**putative ubiquitin conjugating enzyme E2 (TGGT1_216130) in Toxoplasma gondii**

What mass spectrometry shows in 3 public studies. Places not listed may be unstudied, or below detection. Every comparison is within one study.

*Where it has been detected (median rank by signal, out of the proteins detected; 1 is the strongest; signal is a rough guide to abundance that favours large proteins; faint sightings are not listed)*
* cultured cells; #1800 of 2600 (1 study)
* tachyzoites; #2800 of 4800 (2 studies, 2600 to 2900)

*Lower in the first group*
* iron depletion (deferoxamine) vs control, in Toxoplasma gondii GT1 tachyzoites purified from infected human foreskin fibroblast cultures: 2.3x (n=3)